## ANXA1 – Annexin, Gallus gallus

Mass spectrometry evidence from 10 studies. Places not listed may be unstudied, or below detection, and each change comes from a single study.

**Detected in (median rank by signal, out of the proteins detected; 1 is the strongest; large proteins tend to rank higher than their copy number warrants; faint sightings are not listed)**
- embryonic fibroblasts  rank 44 of 2300 (1 study)
- chondrogenic micromass culture  rank 810 of 5900 (1 study)
- breast muscle  rank 450 of 840 (2 studies, 180 to 720)
- skeletal muscle  rank 540 of 1000 (1 study)
- bursa of Fabricius (Gallus gallus with Reticuloendotheliosis virus)  rank 1400 of 5600 (1 study)
- brain  rank 1700 of 6300 (1 study)
- liver  rank 2900 of 5300 (1 study)

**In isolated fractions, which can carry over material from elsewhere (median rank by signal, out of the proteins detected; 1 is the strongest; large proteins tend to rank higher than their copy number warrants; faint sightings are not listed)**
- pectoralis major muscle, sarcoplasmic reticulum  rank 83 of 1700 (1 study)

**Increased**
- day 15 vs day 1 of chondrogenic culture — chondrogenic micromass cultures from chicken embryonic limb bud chondroprogenitor cells — 2.9x (n=3)
- day 6 vs day 1 of chondrogenic culture — chondrogenic micromass cultures from chicken embryonic limb bud chondroprogenitor cells — 1.8x (n=3)

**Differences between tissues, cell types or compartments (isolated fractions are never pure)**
- migrasomes (collagen) vs cell body — Gallus gallus embryo cells — 1.5x higher (n=3)